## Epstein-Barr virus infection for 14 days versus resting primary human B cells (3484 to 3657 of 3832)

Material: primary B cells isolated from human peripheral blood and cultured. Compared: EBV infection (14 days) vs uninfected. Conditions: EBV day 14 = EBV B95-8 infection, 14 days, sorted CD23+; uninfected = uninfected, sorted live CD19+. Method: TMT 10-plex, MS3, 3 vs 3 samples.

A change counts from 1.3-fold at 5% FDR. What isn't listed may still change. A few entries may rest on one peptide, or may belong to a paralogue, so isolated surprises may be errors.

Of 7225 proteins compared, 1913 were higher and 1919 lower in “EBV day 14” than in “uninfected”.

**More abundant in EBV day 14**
Exportin-5 (XPO5): 1.4×, 3/3 agree, q=0.006; Small subunit processome component 20 homolog (UTP20): 1.4×, 3/3 agree, q=0.007; WD repeat-containing protein 3 (WDR3): 1.4×, 3/3 agree, q=0.01; Small ribosomal subunit protein mS27 (MRPS27): 1.4×, 3/3 agree, q=0.04; U3 small nucleolar RNA-associated protein 4 homolog (UTP4): 1.4×, 3/3 agree, q=0.04; Apolipoprotein L3 (APOL3): 1.4×, 3/3 agree, q=0.04; 26S proteasome non-ATPase regulatory subunit 11 (PSMD11): 1.4×, 3/3 agree, q=0.008; Nucleolar protein 6 (NOL6): 1.4×, 3/3 agree, q=0.03; Zinc finger protein with KRAB and SCAN domains 1 (ZKSCAN1): 1.4×, 3/3 agree, q=0.03; U3 small nucleolar ribonucleoprotein protein IMP3 (IMP3): 1.4×, 3/3 agree, q=0.04; Large ribosomal subunit protein eL28 (RPL28): 1.4×, 3/3 agree, q=0.004; Egl nine homolog 1 (EGLN1): 1.4×, 3/3 agree, q=0.01; Small ribosomal subunit protein uS3 (RPS3): 1.4×, 3/3 agree, q=0.005; DNA-directed RNA polymerase I subunit RPA49 (POLR1E): 1.4×, 3/3 agree, q=0.04; Calreticulin (CALR): 1.4×, 3/3 agree, q=0.02.
Transcription factor BTF3 (BTF3): 1.4×, 3/3 agree, q=0.01; Conserved oligomeric Golgi complex subunit 4 (COG4): 1.4×, 3/3 agree, q=0.02; E3 ubiquitin-protein ligase TRIM21 (TRIM21): 1.4×, 3/3 agree, q=0.01; Centromere/kinetochore protein zw10 homolog (ZW10): 1.4×, 3/3 agree, q=0.008; Cyclic GMP-AMP synthase (CGAS): 1.4×, 3/3 agree, q=0.05; Large ribosomal subunit protein uL2 (RPL8): 1.4×, 3/3 agree, q=0.005; ATP-dependent RNA helicase DDX50 (DDX50): 1.4×, 3/3 agree, q=0.01; Tubulin beta-4B chain (TUBB4B): 1.4×, 3/3 agree, q=0.05; CTP synthase 2 (CTPS2): 1.4×, 3/3 agree, q=0.02; Peroxiredoxin-4 (PRDX4): 1.4×, 3/3 agree, q=0.03; Myb-binding protein 1A (MYBBP1A): 1.4×, 3/3 agree, q=0.01; Glutathione S-transferase C-terminal domain-containing protein (GSTCD): 1.4×, 3/3 agree, q=0.02; Zinc finger protein 330 (ZNF330): 1.4×, 3/3 agree, q=0.009; Protein SAAL1 (SAAL1): 1.4×, 3/3 agree, q=0.02; N-alpha-acetyltransferase 25, NatB auxiliary subunit (NAA25): 1.4×, 3/3 agree, q=0.01.
Conserved oligomeric Golgi complex subunit 7 (COG7): 1.4×, 3/3 agree, q=0.009; E3 ubiquitin-protein transferase RMND5A (RMND5A): 1.4×, 3/3 agree, q=0.02; Polyadenylate-binding protein-interacting protein 1 (PAIP1): 1.4×, 3/3 agree, q=0.02; ATP-binding cassette sub-family E member 1 (ABCE1): 1.4×, 3/3 agree, q=0.02; Rho-related GTP-binding protein RhoG (RHOG): 1.4×, 3/3 agree, q=0.03; General vesicular transport factor p115 (USO1): 1.4×, 3/3 agree, q=0.01; ATPase family AAA domain-containing protein 2B (ATAD2B): 1.4×, 3/3 agree, q=0.03; ATP-dependent RNA helicase DHX29 (DHX29): 1.4×, 3/3 agree, q=0.006; Small ribosomal subunit protein uS12 (RPS23): 1.4×, 3/3 agree, q=0.02; Snurportin-1 (SNUPN): 1.4×, 3/3 agree, q=0.02; ADP/ATP translocase 3 (SLC25A6): 1.4×, 3/3 agree, q=0.01; Exportin-T (XPOT): 1.4×, 3/3 agree, q=0.01; Ribosome-recycling factor, mitochondrial (MRRF): 1.4×, 3/3 agree, q=0.01; Small ribosomal subunit protein eS8 (RPS8): 1.4×, 3/3 agree, q=0.02; Peptidyl-prolyl cis-trans isomerase FKBP4 (FKBP4): 1.4×, 3/3 agree, q=0.01.
Large ribosomal subunit protein uL3 (RPL3): 1.4×, 3/3 agree, q=0.006; MAP7 domain-containing protein 3 (MAP7D3): 1.4×, 3/3 agree, q=0.02; Transforming acidic coiled-coil-containing protein 1 (TACC1): 1.4×, 3/3 agree, q=0.02; Protein FAM210A (FAM210A): 1.4×, 3/3 agree, q=0.02; Transmembrane 9 superfamily member 2 (TM9SF2): 1.4×, 3/3 agree, q=0.02; Cyclin-H (CCNH): 1.4×, 3/3 agree, q=0.04; PHD finger protein 21A (PHF21A): 1.4×, 3/3 agree, q=0.02; RNA-binding protein FXR1 (FXR1): 1.4×, 3/3 agree, q=0.008; CASP8-associated protein 2 (CASP8AP2): 1.4×, 3/3 agree, q=0.04; Coatomer subunit gamma-1 (COPG1): 1.4×, 3/3 agree, q=0.02; Zyxin (ZYX): 1.4×, 3/3 agree, q=0.006; Putative RNA-binding protein Luc7-like 1 (LUC7L): 1.4×, 3/3 agree, q=0.02; Antigen peptide transporter 1 (TAP1): 1.4×, 3/3 agree, q=0.03; Methylthioribose-1-phosphate isomerase (MRI1): 1.4×, 3/3 agree, q=0.02; Transcriptional regulator Kaiso (ZBTB33): 1.4×, 3/3 agree, q=0.02.
Replication factor C subunit 1 (RFC1): 1.4×, 3/3 agree, q=0.007; COMM domain-containing protein 1 (COMMD1): 1.4×, 3/3 agree, q=0.03; Suppressor of SWI4 1 homolog (PPAN): 1.4×, 3/3 agree, q=0.01; Large ribosomal subunit protein eL38 (RPL38): 1.4×, 3/3 agree, q=0.01; Large ribosomal subunit protein eL8 (RPL7A): 1.4×, 3/3 agree, q=0.009; Small ribosomal subunit protein eS12 (RPS12): 1.4×, 3/3 agree, q=0.04; Developmentally-regulated GTP-binding protein 1 (DRG1): 1.4×, 3/3 agree, q=0.02; Large ribosomal subunit protein uL22m (MRPL22): 1.4×, 3/3 agree, q=0.04; Protein CLEC16A (CLEC16A): 1.4×, 3/3 agree, q=0.02; Vacuolar protein sorting-associated protein 33B (VPS33B): 1.4×, 3/3 agree, q=0.02; Small ribosomal subunit protein uS15 (RPS13): 1.4×, 3/3 agree, q=0.01; Cysteine protease ATG4B (ATG4B): 1.4×, 3/3 agree, q=0.04; Conserved oligomeric Golgi complex subunit 1 (COG1): 1.4×, 3/3 agree, q=0.03; Large ribosomal subunit protein uL29 (RPL35): 1.4×, 3/3 agree, q=0.01; T-complex protein 1 subunit eta (CCT7): 1.4×, 3/3 agree, q=0.008.
Small ribosomal subunit protein uS17 (RPS11): 1.4×, 3/3 agree, q=0.009; Kinesin light chain 2 (KLC2): 1.4×, 3/3 agree, q=0.03; Large ribosomal subunit protein uL1m (MRPL1): 1.4×, 3/3 agree, q=0.02; Heterogeneous nuclear ribonucleoprotein A/B (HNRNPAB): 1.4×, 3/3 agree, q=0.007; Coilin (COIL): 1.4×, 3/3 agree, q=0.01; Large ribosomal subunit protein bL32m (MRPL32): 1.4×, 3/3 agree, q=0.01; Iron-responsive element-binding protein 2 (IREB2): 1.4×, 3/3 agree, q=0.04; ATP-dependent Clp protease proteolytic subunit, mitochondrial (CLPP): 1.4×, 3/3 agree, q=0.05; Pumilio homolog 3 (PUM3): 1.4×, 3/3 agree, q=0.03; Gamma-glutamylcyclotransferase (GGCT): 1.4×, 3/3 agree, q=0.009; DNA topoisomerase 1 (TOP1): 1.3×, 3/3 agree, q=0.007; Zinc finger protein 217 (ZNF217): 1.3×, 3/3 agree, q=0.03.

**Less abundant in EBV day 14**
Cyclin-G-associated kinase (GAK): 1.4×, 3/3 agree, q=0.01; Parafibromin (CDC73): 1.4×, 3/3 agree, q=0.01; Nucleoside diphosphate kinase 3 (NME3): 1.4×, 3/3 agree, q=0.04; Secretory carrier-associated membrane protein 3 (SCAMP3): 1.4×, 3/3 agree, q=0.02; Nuclear receptor-binding protein (NRBP1): 1.4×, 3/3 agree, q=0.03; Nuclear receptor 2C2-associated protein (NR2C2AP): 1.4×, 3/3 agree, q=0.05; Microtubule-associated serine/threonine-protein kinase 3 (MAST3): 1.4×, 3/3 agree, q=0.02; Serine/threonine-protein phosphatase PP1-alpha catalytic subunit (PPP1CA): 1.4×, 3/3 agree, q=0.007; Inactive rhomboid protein 2 (RHBDF2): 1.4×, 3/3 agree, q=0.04; OTU domain-containing protein 4 (OTUD4): 1.4×, 3/3 agree, q=0.02; Maspardin (SPG21): 1.4×, 3/3 agree, q=0.01; Tyrosine-protein kinase BAZ1B (BAZ1B): 1.4×, 3/3 agree, q=0.006; Activator of basal transcription 1 (ABT1): 1.4×, 3/3 agree, q=0.04; Chromosome alignment-maintaining phosphoprotein 1 (CHAMP1): 1.4×, 3/3 agree, q=0.007; Scaffold attachment factor B1 (SAFB): 1.4×, 3/3 agree, q=0.01; Pre-mRNA-splicing factor SYF1 (XAB2): 1.4×, 3/3 agree, q=0.006.
Phosphatidylinositol 3-kinase catalytic subunit type 3 (PIK3C3): 1.4×, 3/3 agree, q=0.02; U4/U6.U5 tri-snRNP-associated protein 1 (SART1): 1.4×, 3/3 agree, q=0.007; Transcriptional adapter 3 (TADA3): 1.4×, 3/3 agree, q=0.02; NF-kappa-B-activating protein (NKAP): 1.4×, 3/3 agree, q=0.03; Ubiquitin carboxyl-terminal hydrolase 39 (USP39): 1.4×, 3/3 agree, q=0.03; Elongation factor Tu, mitochondrial (TUFM): 1.4×, 3/3 agree, q=0.006; Immunoglobulin mu Fc receptor (FCMR): 1.4×, 3/3 agree, q=0.05; Leukocyte receptor cluster member 8 (LENG8): 1.4×, 3/3 agree, q=0.01; Trinucleotide repeat-containing gene 6B protein (TNRC6B): 1.4×, 3/3 agree, q=0.009; Nuclear factor NF-kappa-B p105 subunit (NFKB1): 1.4×, 3/3 agree, q=0.006; Magnesium-dependent phosphatase 1 (MDP1): 1.4×, 3/3 agree, q=0.04; Heterogeneous nuclear ribonucleoprotein H2 (HNRNPH2): 1.4×, 3/3 agree, q=0.02; Very-long-chain (3R)-3-hydroxyacyl-CoA dehydratase 3 (HACD3): 1.4×, 3/3 agree, q=0.04; Mitogen-activated protein kinase kinase kinase kinase 2 (MAP4K2): 1.4×, 3/3 agree, q=0.02; Transcription initiation factor TFIID subunit 8 (TAF8): 1.4×, 3/3 agree, q=0.05; Endoplasmic reticulum resident protein 29 (ERP29): 1.4×, 3/3 agree, q=0.008.
PHD finger protein 3 (PHF3): 1.4×, 3/3 agree, q=0.01; Paired amphipathic helix protein Sin3b (SIN3B): 1.4×, 3/3 agree, q=0.03; Rho GTPase-activating protein 30 (ARHGAP30): 1.4×, 3/3 agree, q=0.02; Negative elongation factor B (NELFB): 1.4×, 3/3 agree, q=0.02; Pre-mRNA-splicing regulator WTAP (WTAP): 1.4×, 3/3 agree, q=0.03; Inhibitor of nuclear factor kappa-B kinase subunit alpha (CHUK): 1.4×, 3/3 agree, q=0.02; Dynactin subunit 1 (DCTN1): 1.4×, 3/3 agree, q=0.02; Isocitrate dehydrogenase [NAD] subunit beta, mitochondrial (IDH3B): 1.4×, 3/3 agree, q=0.01; AP-1 complex subunit gamma-1 (AP1G1): 1.4×, 3/3 agree, q=0.04; Chromodomain-helicase-DNA-binding protein 2 (CHD2): 1.4×, 3/3 agree, q=0.04; E3 ubiquitin-protein ligase TRIM38 (TRIM38): 1.4×, 3/3 agree, q=0.04; Exocyst complex component 4 (EXOC4): 1.4×, 3/3 agree, q=0.008; Protein phosphatase 1 regulatory subunit 21 (PPP1R21): 1.4×, 3/3 agree, q=0.01; PEST proteolytic signal-containing nuclear protein (PCNP): 1.4×, 3/3 agree, q=0.008; Striatin-3 (STRN3): 1.4×, 3/3 agree, q=0.03; Interleukin enhancer-binding factor 2 (ILF2): 1.4×, 3/3 agree, q=0.01.
Mortality factor 4-like protein 1 (MORF4L1): 1.4×, 3/3 agree, q=0.03; Transmembrane protein 192 (TMEM192): 1.4×, 3/3 agree, q=0.05; NADH dehydrogenase [ubiquinone] flavoprotein 3, mitochondrial (NDUFV3): 1.4×, 3/3 agree, q=0.009; Phosphatidylinositol-3-phosphatase SAC1 (SACM1L): 1.4×, 3/3 agree, q=0.007; Phosphatidylinositol 4,5-bisphosphate 3-kinase catalytic subunit gamma isoform (PIK3CG): 1.4×, 3/3 agree, q=0.05; Protein argonaute-2 (AGO2): 1.4×, 3/3 agree, q=0.01; tRNA (carboxymethyluridine(34)-5-O)-methyltransferase ALKBH8 (ALKBH8): 1.4×, 3/3 agree, q=0.04; RNA-binding protein 14 (RBM14): 1.4×, 3/3 agree, q=0.007; 3-hydroxyisobutyryl-CoA hydrolase, mitochondrial (HIBCH): 1.4×, 3/3 agree, q=0.007; GPALPP motifs-containing protein 1 (GPALPP1): 1.4×, 3/3 agree, q=0.03; TSC22 domain family protein 4 (TSC22D4): 1.4×, 3/3 agree, q=0.04; Exosome complex component RRP42 (EXOSC7): 1.4×, 3/3 agree, q=0.04; Inorganic pyrophosphatase 2, mitochondrial (PPA2): 1.4×, 3/3 agree, q=0.008; Brefeldin A-inhibited guanine nucleotide-exchange protein 2 (ARFGEF2): 1.4×, 3/3 agree, q=0.01; GRIP1-associated protein 1 (GRIPAP1): 1.4×, 3/3 agree, q=0.01; Zinc finger protein 64 (ZFP64): 1.4×, 3/3 agree, q=0.02.
Inositol hexakisphosphate and diphosphoinositol-pentakisphosphate kinase 2 (PPIP5K2): 1.4×, 3/3 agree, q=0.02; RNA polymerase-associated protein LEO1 (LEO1): 1.4×, 3/3 agree, q=0.03; Suppressor of IKBKE 1 (SIKE1): 1.3×, 3/3 agree, q=0.02; Protein mago nashi homolog 2 (MAGOHB): 1.3×, 3/3 agree, q=0.01; THO complex subunit 4 (ALYREF): 1.3×, 3/3 agree, q=0.01; V-type proton ATPase subunit G 1 (ATP6V1G1): 1.3×, 3/3 agree, q=0.03; Protein Red (IK): 1.3×, 3/3 agree, q=0.01; tRNA:m(4)X modification enzyme TRM13 homolog (TRMT13): 1.3×, 3/3 agree, q=0.04; WAS protein family homolog 2 (WASH2P): 1.3×, 3/3 agree, q=0.02; Phosphatidylinositol 3,4,5-trisphosphate 5-phosphatase 2 (INPPL1): 1.3×, 3/3 agree, q=0.01; Asparaginyl-tRNA synthetase (NARS2): 1.3×, 3/3 agree, q=0.03; DNA repair protein XRCC1 (XRCC1): 1.3×, 3/3 agree, q=0.01; Probable ATP-dependent RNA helicase DDX23 (DDX23): 1.3×, 3/3 agree, q=0.006; Transcription initiation factor IIB (GTF2B): 1.3×, 3/3 agree, q=0.01; 7SK snRNA methylphosphate capping enzyme (MEPCE): 1.3×, 3/3 agree, q=0.01; Phosphatidylinositol 5-phosphate 4-kinase type-2 beta (PIP4K2B): 1.3×, 3/3 agree, q=0.01.
Replication protein A 14 kDa subunit (RPA3): 1.3×, 3/3 agree, q=0.05; B-lymphocyte antigen CD20 (MS4A1): 1.3×, 3/3 agree, q=0.03; NADH dehydrogenase [ubiquinone] 1 alpha subcomplex subunit 8 (NDUFA8): 1.3×, 3/3 agree, q=0.03; Splicing factor, proline- and glutamine-rich (SFPQ): 1.3×, 3/3 agree, q=0.01; COP9 signalosome complex subunit 1 (GPS1): 1.3×, 3/3 agree, q=0.02; Deoxynucleotidyltransferase terminal-interacting protein 1 (DNTTIP1): 1.3×, 3/3 agree, q=0.03; Heterogeneous nuclear ribonucleoproteins C1/C2 (HNRNPC): 1.3×, 3/3 agree, q=0.02.